Protein content of the cytoplasmic fraction of human HuH7 hepatoma cells (1 to 168 of 5732)

HuH7 is a human hepatocellular carcinoma cell line widely used as a model of liver cells. Cells were lysed in a low-salt buffer with 0.2% NP-40 and the nuclei spun out at low speed. The supernatant is therefore a detergent cytoplasmic extract that also contains solubilized membranes, endoplasmic reticulum and mitochondria. These are unirradiated input samples from an RNA interactome study.

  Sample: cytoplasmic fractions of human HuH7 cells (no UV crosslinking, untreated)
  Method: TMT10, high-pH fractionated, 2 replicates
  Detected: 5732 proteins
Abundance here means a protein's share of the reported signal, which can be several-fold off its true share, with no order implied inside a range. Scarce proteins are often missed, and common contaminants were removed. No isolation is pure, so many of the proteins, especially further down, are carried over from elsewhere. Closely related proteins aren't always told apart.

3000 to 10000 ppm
{"Symbol": "DYNC1H1", "Protein id": "Q14204", "Protein": "Cytoplasmic dynein 1 heavy chain 1"}
{"Symbol": "EEF2", "Protein id": "P13639", "Protein": "Elongation factor 2"}
{"Symbol": "FASN", "Protein id": "P49327", "Protein": "Fatty acid synthase"}
{"Symbol": "FLNA", "Protein id": "P21333", "Protein": "Filamin-A"}
{"Symbol": "HSP90B1", "Protein id": "P14625", "Protein": "Endoplasmin"}
{"Symbol": "MYH9", "Protein id": "P35579", "Protein": "Myosin-9"}
{"Symbol": "NCL", "Protein id": "H7BY16", "Protein": "Nucleolin"}
{"Symbol": "RRBP1", "Protein id": "Q9P2E9", "Protein": "Ribosome-binding protein 1"}
{"Symbol": "SPTAN1", "Protein id": "A0A0D9SF54", "Protein": "Spectrin alpha chain, non-erythrocytic 1"}
{"Symbol": "TLN1", "Protein id": "Q9Y490", "Protein": "Talin-1"}

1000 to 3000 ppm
{"Gene": "AARS1", "Accession": "P49588", "Protein": "Alanine--tRNA ligase, cytoplasmic"}
{"Gene": "ABCF1", "Accession": "Q5STZ8", "Protein": "ATP-binding cassette sub-family F member 1"}
{"Gene": "ACLY", "Accession": "P53396", "Protein": "ATP-citrate synthase"}
{"Gene": "ACTN4", "Accession": "H7C144", "Protein": "Alpha-actinin-4"}
{"Gene": "AHNAK", "Accession": "Q09666", "Protein": "Neuroblast differentiation-associated protein AHNAK"}
{"Gene": "ALDOA", "Accession": "J3KPS3", "Protein": "Fructose-bisphosphate aldolase"}
{"Gene": "ANXA5", "Accession": "P08758", "Protein": "Annexin A5"}
{"Gene": "AP3B1", "Accession": "O00203", "Protein": "AP-3 complex subunit beta-1"}
{"Gene": "ARHGAP5", "Accession": "Q13017", "Protein": "Rho GTPase-activating protein 5"}
{"Gene": "ATP1A1", "Accession": "P05023", "Protein": "Sodium/potassium-transporting ATPase subunit alpha-1"}
{"Gene": "ATP2A2", "Accession": "P16615", "Protein": "Sarcoplasmic/endoplasmic reticulum calcium ATPase 2"}
{"Gene": "ATP5F1A", "Accession": "P25705", "Protein": "ATP synthase F(1) complex subunit alpha, mitochondrial"}
{"Gene": "ATP5F1B", "Accession": "P06576", "Protein": "ATP synthase F(1) complex subunit beta, mitochondrial"}
{"Gene": "BCLAF1", "Accession": "Q9NYF8", "Protein": "Bcl-2-associated transcription factor 1"}
{"Gene": "C11orf58", "Accession": "E9PM92", "Protein": "Small acidic protein"}
{"Gene": "CALD1", "Accession": "E7EX44", "Protein": "Caldesmon"}
{"Gene": "CANX", "Accession": "P27824", "Protein": "Calnexin"}
{"Gene": "CAP1", "Accession": "Q01518", "Protein": "Adenylyl cyclase-associated protein 1"}
{"Gene": "CCT2", "Accession": "P78371", "Protein": "T-complex protein 1 subunit beta"}
{"Gene": "CCT3", "Accession": "P49368", "Protein": "T-complex protein 1 subunit gamma"}
{"Gene": "CCT4", "Accession": "P50991", "Protein": "T-complex protein 1 subunit delta"}
{"Gene": "CCT5", "Accession": "P48643", "Protein": "T-complex protein 1 subunit epsilon"}
{"Gene": "CCT7", "Accession": "Q99832", "Protein": "T-complex protein 1 subunit eta"}
{"Gene": "CCT8", "Accession": "P50990", "Protein": "T-complex protein 1 subunit theta"}
{"Gene": "CKAP4", "Accession": "Q07065", "Protein": "Cytoskeleton-associated protein 4"}
{"Gene": "CKAP5", "Accession": "Q14008", "Protein": "Cytoskeleton-associated protein 5"}
{"Gene": "CLIP1", "Accession": "P30622", "Protein": "CAP-Gly domain-containing linker protein 1"}
{"Gene": "CLTC", "Accession": "Q00610", "Protein": "Clathrin heavy chain 1"}
{"Gene": "COPA", "Accession": "P53621", "Protein": "Coatomer subunit alpha"}
{"Gene": "COPB2", "Accession": "P35606", "Protein": "Coatomer subunit beta'"}
{"Gene": "CSDE1", "Accession": "O75534", "Protein": "Cold shock domain-containing protein E1"}
{"Gene": "CSE1L", "Accession": "P55060", "Protein": "Exportin-2"}
{"Gene": "CTTN", "Accession": "Q14247", "Protein": "Src substrate cortactin"}
{"Gene": "DDB1", "Accession": "Q16531", "Protein": "DNA damage-binding protein 1"}
{"Gene": "DDX46", "Accession": "A0A0C4DG89", "Protein": "Probable ATP-dependent RNA helicase DDX46"}
{"Gene": "DSP", "Accession": "P15924", "Protein": "Desmoplakin"}
{"Gene": "EEA1", "Accession": "Q15075", "Protein": "Early endosome antigen 1"}
{"Gene": "EEF1A1", "Accession": "P68104", "Protein": "Elongation factor 1-alpha 1"}
{"Gene": "EEF1G", "Accession": "P26641", "Protein": "Elongation factor 1-gamma"}
{"Gene": "EIF3A", "Accession": "Q14152", "Protein": "Eukaryotic translation initiation factor 3 subunit A"}
{"Gene": "EIF3B", "Accession": "P55884", "Protein": "Eukaryotic translation initiation factor 3 subunit B"}
{"Gene": "EIF3CL", "Accession": "B5ME19", "Protein": "Eukaryotic translation initiation factor 3 subunit C-like protein"}
{"Gene": "EIF4B", "Accession": "E7EX17", "Protein": "Eukaryotic translation initiation factor 4B"}
{"Gene": "EIF4G1", "Accession": "E7EUU4", "Protein": "Eukaryotic translation initiation factor 4 gamma 1"}
{"Gene": "EIF5B", "Accession": "A0A087WUT6", "Protein": "Eukaryotic translation initiation factor 5B"}
{"Gene": "ENO1", "Accession": "P06733", "Protein": "Alpha-enolase"}
{"Gene": "EPB41L2", "Accession": "O43491", "Protein": "Band 4.1-like protein 2"}
{"Gene": "EPRS1", "Accession": "P07814", "Protein": "Bifunctional glutamate/proline--tRNA ligase"}
{"Gene": "FLNB", "Accession": "O75369", "Protein": "Filamin-B"}
{"Gene": "FLNC", "Accession": "Q14315", "Protein": "Filamin-C"}
{"Gene": "GANAB", "Accession": "Q14697", "Protein": "Neutral alpha-glucosidase AB"}
{"Gene": "GCN1", "Accession": "Q92616", "Protein": "Stalled ribosome sensor GCN1"}
{"Gene": "GOLGA4", "Accession": "Q13439", "Protein": "Golgin subfamily A member 4"}
{"Gene": "GOLGB1", "Accession": "Q14789", "Protein": "Golgin subfamily B member 1"}
{"Gene": "HDLBP", "Accession": "A0A024R4E5", "Protein": "High density lipoprotein binding protein (Vigilin), isoform CRA_a"}
{"Gene": "HECTD1", "Accession": "Q9ULT8", "Protein": "E3 ubiquitin-protein ligase HECTD1"}
{"Gene": "HNRNPU", "Accession": "Q00839", "Protein": "Heterogeneous nuclear ribonucleoprotein U"}
{"Gene": "HSP90AA1", "Accession": "P07900", "Protein": "Heat shock protein HSP 90-alpha"}
{"Gene": "HSP90AB1", "Accession": "P08238", "Protein": "Heat shock protein HSP 90-beta"}
{"Gene": "HSPA4", "Accession": "P34932", "Protein": "Heat shock 70 kDa protein 4"}
{"Gene": "HSPA5", "Accession": "P11021", "Protein": "Endoplasmic reticulum chaperone BiP"}
{"Gene": "HSPA8", "Accession": "E9PN89", "Protein": "Heat shock cognate 71 kDa protein"}
{"Gene": "HSPA9", "Accession": "P38646", "Protein": "Stress-70 protein, mitochondrial"}
{"Gene": "HSPD1", "Accession": "P10809", "Protein": "60 kDa heat shock protein, mitochondrial"}
{"Gene": "HSPH1", "Accession": "Q5TBM3", "Protein": "Heat shock protein 105 kDa"}
{"Gene": "HUWE1", "Accession": "A0A087X1S3", "Protein": "E3 ubiquitin-protein ligase HUWE1"}
{"Gene": "HYOU1", "Accession": "Q9Y4L1", "Protein": "Hypoxia up-regulated protein 1"}
{"Gene": "IARS1", "Accession": "P41252", "Protein": "Isoleucine--tRNA ligase, cytoplasmic"}
{"Gene": "IQGAP1", "Accession": "P46940", "Protein": "Ras GTPase-activating-like protein IQGAP1"}
{"Gene": "KIF5B", "Accession": "P33176", "Protein": "Kinesin-1 heavy chain"}
{"Gene": "KRT18", "Accession": "P05783", "Protein": "Keratin, type I cytoskeletal 18"}
{"Gene": "KRT8", "Accession": "P05787", "Protein": "Keratin, type II cytoskeletal 8"}
{"Gene": "KTN1", "Accession": "Q86UP2", "Protein": "Kinectin"}
{"Gene": "LRPPRC", "Accession": "P42704", "Protein": "Leucine-rich PPR motif-containing protein, mitochondrial"}
{"Gene": "MACF1", "Accession": "E9PLY5", "Protein": "Microtubule-actin cross-linking factor 1, isoforms 1/2/3/5"}
{"Gene": "MAP4", "Accession": "E7EVA0", "Protein": "Microtubule-associated protein"}
{"Gene": "MCM2", "Accession": "P49736", "Protein": "DNA replication licensing factor MCM2"}
{"Gene": "MCM3", "Accession": "P25205", "Protein": "DNA replication licensing factor MCM3"}
{"Gene": "MYH10", "Accession": "P35580", "Protein": "Myosin-10"}
{"Gene": "NES", "Accession": "P48681", "Protein": "Nestin"}
{"Gene": "NUDC", "Accession": "Q9Y266", "Protein": "Nuclear migration protein nudC"}
{"Gene": "P4HB", "Accession": "P07237", "Protein": "Protein disulfide-isomerase"}
{"Gene": "PC", "Accession": "P11498", "Protein": "Pyruvate carboxylase, mitochondrial"}
{"Gene": "PDCD6IP", "Accession": "Q8WUM4", "Protein": "Programmed cell death 6-interacting protein"}
{"Gene": "PDIA3", "Accession": "H7BZJ3", "Protein": "Protein disulfide-isomerase A3"}
{"Gene": "PDIA4", "Accession": "P13667", "Protein": "Protein disulfide-isomerase A4"}
{"Gene": "PGD", "Accession": "P52209", "Protein": "6-phosphogluconate dehydrogenase, decarboxylating"}
{"Gene": "PKM", "Accession": "B4DNK4", "Protein": "Pyruvate kinase"}
{"Gene": "PLEC", "Accession": "Q15149", "Protein": "Plectin"}
{"Gene": "PRKDC", "Accession": "P78527", "Protein": "DNA-dependent protein kinase catalytic subunit"}
{"Gene": "PRPF8", "Accession": "Q6P2Q9", "Protein": "Pre-mRNA-processing-splicing factor 8"}
{"Gene": "PRRC2C", "Accession": "E7EPN9", "Protein": "Protein PRRC2C"}
{"Gene": "PSMD2", "Accession": "Q13200", "Protein": "26S proteasome non-ATPase regulatory subunit 2"}
{"Gene": "RANBP2", "Accession": "P49792", "Protein": "E3 SUMO-protein ligase RanBP2"}
{"Gene": "RPL3", "Accession": "P39023", "Protein": "Large ribosomal subunit protein uL3"}
{"Gene": "RPL4", "Accession": "P36578", "Protein": "Large ribosomal subunit protein uL4"}
{"Gene": "RPL5", "Accession": "P46777", "Protein": "Large ribosomal subunit protein uL18"}
{"Gene": "RPL6", "Accession": "Q02878", "Protein": "Large ribosomal subunit protein eL6"}
{"Gene": "RPN1", "Accession": "P04843", "Protein": "Dolichyl-diphosphooligosaccharide--protein glycosyltransferase subunit 1"}
{"Gene": "SND1", "Accession": "Q7KZF4", "Protein": "Staphylococcal nuclease domain-containing protein 1"}
{"Gene": "SPTBN1", "Accession": "Q01082", "Protein": "Spectrin beta chain, non-erythrocytic 1"}
{"Gene": "SRRM2", "Accession": "Q9UQ35", "Protein": "Serine/arginine repetitive matrix protein 2"}
{"Gene": "STIP1", "Accession": "P31948", "Protein": "Stress-induced-phosphoprotein 1"}
{"Gene": "SUPT16H", "Accession": "Q9Y5B9", "Protein": "FACT complex subunit SPT16"}
{"Gene": "SUPT5H", "Accession": "O00267", "Protein": "Transcription elongation factor SPT5"}
{"Gene": "TCOF1", "Accession": "E7ETY2", "Protein": "Treacle protein"}
{"Gene": "TCP1", "Accession": "F5H136", "Protein": "T-complex protein 1 subunit alpha"}
{"Gene": "TFRC", "Accession": "P02786", "Protein": "Transferrin receptor protein 1"}
{"Gene": "UBR4", "Accession": "Q5T4S7", "Protein": "E3 ubiquitin-protein ligase UBR4"}
{"Gene": "UTRN", "Accession": "P46939", "Protein": "Utrophin"}
{"Gene": "VCL", "Accession": "P18206", "Protein": "Vinculin"}
{"Gene": "VCP", "Accession": "P55072", "Protein": "Transitional endoplasmic reticulum ATPase"}
{"Gene": "VIL1", "Accession": "B4DV78", "Protein": "Villin-1"}
{"Gene": "VIM", "Accession": "P08670", "Protein": "Vimentin"}
{"Gene": "WDR1", "Accession": "O75083", "Protein": "WD repeat-containing protein 1"}
{"Gene": "XRCC5", "Accession": "P13010", "Protein": "X-ray repair cross-complementing protein 5"}
{"Gene": "XRCC6", "Accession": "P12956", "Protein": "X-ray repair cross-complementing protein 6"}

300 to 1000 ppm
{"Symbol": "AHCY", "Accession": "P23526", "Description": "Adenosylhomocysteinase"}
{"Symbol": "AIFM1", "Accession": "O95831", "Description": "Apoptosis-inducing factor 1, mitochondrial"}
{"Symbol": "ANXA2", "Accession": "P07355", "Description": "Annexin A2"}
{"Symbol": "CALR", "Accession": "P27797", "Description": "Calreticulin"}
{"Symbol": "CAND1", "Accession": "Q86VP6", "Description": "Cullin-associated NEDD8-dissociated protein 1"}
{"Symbol": "COPB1", "Accession": "P53618", "Description": "Coatomer subunit beta"}
{"Symbol": "CPD", "Accession": "O75976", "Description": "Carboxypeptidase D"}
{"Symbol": "CTNNA1", "Accession": "P35221", "Description": "Catenin alpha-1"}
{"Symbol": "DARS", "Accession": "C9JLC1", "Description": "Aspartate--tRNA ligase, cytoplasmic"}
{"Symbol": "DDX3X", "Accession": "A0A0D9SF53", "Description": "ATP-dependent RNA helicase DDX3X"}
{"Symbol": "DHX15", "Accession": "O43143", "Description": "ATP-dependent RNA helicase DHX15"}
{"Symbol": "DPP3", "Accession": "Q9NY33", "Description": "Dipeptidyl peptidase 3"}
{"Symbol": "GFPT1", "Accession": "Q06210", "Description": "Glutamine--fructose-6-phosphate aminotransferase [isomerizing] 1"}
{"Symbol": "HTATSF1", "Accession": "O43719", "Description": "17S U2 SnRNP complex component HTATSF1"}
{"Symbol": "IDH1", "Accession": "O75874", "Description": "Isocitrate dehydrogenase [NADP] cytoplasmic"}
{"Symbol": "IGF2BP1", "Accession": "Q9NZI8", "Description": "Insulin-like growth factor 2 mRNA-binding protein 1"}
{"Symbol": "KPNB1", "Accession": "Q14974", "Description": "Importin subunit beta-1"}
{"Symbol": "LAP3", "Accession": "P28838", "Description": "Cytosol aminopeptidase"}
{"Symbol": "LRP1", "Accession": "Q07954", "Description": "Prolow-density lipoprotein receptor-related protein 1"}
{"Symbol": "MCM6", "Accession": "Q14566", "Description": "DNA replication licensing factor MCM6"}
{"Symbol": "MDH2", "Accession": "P40926", "Description": "Malate dehydrogenase, mitochondrial"}
{"Symbol": "MTTP", "Accession": "E9PBP6", "Description": "Microsomal triglyceride transfer protein large subunit"}
{"Symbol": "MYO18A", "Accession": "A0A0D9SFK2", "Description": "Unconventional myosin-XVIIIa"}
{"Symbol": "NAA15", "Accession": "Q9BXJ9", "Description": "N-alpha-acetyltransferase 15, NatA auxiliary subunit"}
{"Symbol": "NASP", "Accession": "P49321", "Description": "Nuclear autoantigenic sperm protein"}
{"Symbol": "NPM1", "Accession": "E5RGW4", "Description": "Nucleophosmin"}
{"Symbol": "PA2G4", "Accession": "Q9UQ80", "Description": "Proliferation-associated protein 2G4"}
{"Symbol": "RARS1", "Accession": "P54136", "Description": "Arginine--tRNA ligase, cytoplasmic"}
{"Symbol": "RPL23A", "Accession": "P62750", "Description": "Large ribosomal subunit protein uL23"}
{"Symbol": "RPL7", "Accession": "C9JIJ5", "Description": "60S ribosomal protein L7"}
{"Symbol": "RPL8", "Accession": "P62917", "Description": "Large ribosomal subunit protein uL2"}
{"Symbol": "RPS6", "Accession": "P62753", "Description": "Small ribosomal subunit protein eS6"}
{"Symbol": "RPS8", "Accession": "P62241", "Description": "Small ribosomal subunit protein eS8"}
{"Symbol": "SERBP1", "Accession": "Q8NC51", "Description": "SERPINE1 mRNA-binding protein 1"}
{"Symbol": "SMC2", "Accession": "O95347", "Description": "Structural maintenance of chromosomes protein 2"}
{"Symbol": "SMC4", "Accession": "C9JJ64", "Description": "Structural maintenance of chromosomes protein 4"}
{"Symbol": "SSB", "Accession": "P05455", "Description": "Lupus La protein"}
{"Symbol": "TALDO1", "Accession": "P37837", "Description": "Transaldolase"}
{"Symbol": "UBTF", "Accession": "P17480", "Description": "Nucleolar transcription factor 1"}
{"Symbol": "YARS1", "Accession": "P54577", "Description": "Tyrosine--tRNA ligase, cytoplasmic"}
{"Symbol": "YWHAE", "Accession": "P62258", "Description": "14-3-3 protein epsilon"}

Cytoskeletal and scaffold proteins (MYH9, spectrins, filamins, talin, AHNAK) sit near the top alongside chaperones and translation factors such as EEF2, EEF1A1 and EIF3A. The ER proteins RRBP1, endoplasmin, BiP, calnexin and protein disulfide-isomerases are prominent, as are mitochondrial HSPA9, HSPD1 and ATP synthase, consistent with a detergent extract rather than pure cytosol. The epithelial keratins 8 and 18 fit the hepatic origin; abundance estimates from summed signal tend to favour large proteins.